Protein adenylyltransferase FICD (Ficd), Mus musculus

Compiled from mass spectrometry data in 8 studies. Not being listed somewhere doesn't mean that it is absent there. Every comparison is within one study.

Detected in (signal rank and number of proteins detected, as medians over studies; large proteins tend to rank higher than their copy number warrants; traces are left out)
• pancreas | #3200 of 7400 (2 studies, 2100 to 4400)
• lung fibroblasts | #4000 of 7100 (1 study)
• pancreatic islets | #4700 of 8400 (3 studies, 3800 to 5200)

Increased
• late 2-cell embryo vs late 1-cell embryo — mouse oocytes and preimplantation embryos — quantified only in late 2-cell (n=3)

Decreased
• 32 °C vs 37 °C, both in 350 mOsm/l medium — quiescent primary lung fibroblasts from mice, grown to confluence in culture — 1.6x (n=2)
• Tmed6 knockdown vs control — mouse MIN6 pancreatic beta-cells — 1.7x (n=4)
• cerulein-induced acute pancreatitis vs sham — pancreas of mice — 1.9x (n=6)